# ABCG1 protein (ABCG1), Trypanosoma cruzi [K4E123]

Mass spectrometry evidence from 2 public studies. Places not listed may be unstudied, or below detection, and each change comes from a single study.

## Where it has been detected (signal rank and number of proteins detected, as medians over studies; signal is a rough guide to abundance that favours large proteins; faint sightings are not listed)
* cultured cells: #620 of 2600 (2 studies, 320 to 920)
* cultured cells: #630 of 1900 (1 study)
* cultured cells (Trypanosoma cruzi with Rattus norvegicus): #1500 of 3100 (1 study)

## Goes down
* metacyclic trypomastigotes vs epimastigotes, in Trypanosoma cruzi Sylvio X10 metacyclic trypomastigotes purified from culture vs Trypanosoma cruzi Sylvio X10 epimastigotes from axenic culture: 2-fold (n=4)
* amastigotes vs epimastigotes, in Trypanosoma cruzi Sylvio X10 amastigotes purified from infected H9-C2 cardiomyocyte cultures vs Trypanosoma cruzi Sylvio X10 epimastigotes from axenic culture: 6.4-fold (n=4)
* cell-derived trypomastigotes vs epimastigotes, in Trypanosoma cruzi Sylvio X10 cell culture-derived trypomastigotes from infected H9-C2 cardiomyocyte cultures vs Trypanosoma cruzi Sylvio X10 epimastigotes from axenic culture: 4.8-fold (n=4)